**Canis lupus Uncharacterized protein (FABP5)**

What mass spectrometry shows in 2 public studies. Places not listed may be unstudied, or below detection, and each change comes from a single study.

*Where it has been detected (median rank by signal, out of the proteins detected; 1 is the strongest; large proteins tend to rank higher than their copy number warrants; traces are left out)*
• endothelial colony-forming cells	#340 of 7200 (1 study)
• cerebrospinal fluid	#240 of 1000 (1 study)

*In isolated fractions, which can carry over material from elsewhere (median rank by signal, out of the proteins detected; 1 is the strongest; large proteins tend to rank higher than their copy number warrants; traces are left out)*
• cerebrospinal fluid, extracellular vesicles	#56 of 1300 (1 study)
• cerebrospinal fluid, SEC fraction 4	#160 of 1100 (1 study)

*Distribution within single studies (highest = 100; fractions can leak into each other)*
• fractions of cerebrospinal fluid: extracellular vesicles 100, SEC fraction 4 27, whole 16, depleted of abundant proteins 4, down to SEC fraction 5 1

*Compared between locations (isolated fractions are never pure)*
• pooled cerebrospinal fluid from dogs; SEC fraction 3 (EV-enriched) vs intact CSF: 8.5x higher (n=3)
• pooled cerebrospinal fluid from dogs; SEC fraction 3 vs SEC fraction 4: 3.2x higher (n=3)
• pooled cerebrospinal fluid from dogs; SEC fraction 3 vs SEC fraction 5: 120x higher (n=3)